Canis lupus ATP6AP2, ATPase H(+)-transporting lysosomal accessory protein 2

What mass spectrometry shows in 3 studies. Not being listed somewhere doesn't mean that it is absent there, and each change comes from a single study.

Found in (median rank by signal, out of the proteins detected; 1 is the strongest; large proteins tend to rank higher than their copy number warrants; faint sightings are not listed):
* cerebrospinal fluid; rank 100 of 1000 (1 study)
* endothelial colony-forming cells; rank 3200 of 7200 (1 study)

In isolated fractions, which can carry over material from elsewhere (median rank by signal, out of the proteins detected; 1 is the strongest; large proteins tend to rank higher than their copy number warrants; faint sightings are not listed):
* cerebrospinal fluid, extracellular vesicles; rank 59 of 1300 (1 study)
* cerebrospinal fluid, SEC fraction 4; rank 56 of 1100 (1 study)
* cerebrospinal fluid, SEC fraction 5; rank 65 of 1200 (1 study)
* cerebrospinal fluid, depleted of abundant proteins; rank 130 of 1100 (1 study)

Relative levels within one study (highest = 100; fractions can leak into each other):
* fractions of cerebrospinal fluid: SEC fraction 4 100, extracellular vesicles 76, SEC fraction 5 73, whole 46, down to depleted of abundant proteins 42

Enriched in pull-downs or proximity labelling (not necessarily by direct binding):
* claudin 10b pull-down vs GFP alone [anti-GFP pull-downs from MDCK-C7 cells expressing tagged human claudins or GFP]: 5.7× (n=4)
* claudin 11 pull-down vs GFP alone [anti-GFP pull-downs from MDCK-C7 cells expressing tagged human claudins or GFP]: 2× (n=4)
* claudin 12 pull-down vs GFP alone [anti-GFP pull-downs from MDCK-C7 cells expressing tagged human claudins or GFP]: 5.6× (n=4)
* claudin 14 pull-down vs GFP alone [anti-GFP pull-downs from MDCK-C7 cells expressing tagged human claudins or GFP]: 2.9× (n=4); this study has 3 more such comparisons

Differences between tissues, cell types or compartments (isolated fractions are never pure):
* SEC fraction 3 (EV-enriched) vs intact CSF [pooled cerebrospinal fluid from dogs]: 1.6× higher (n=3)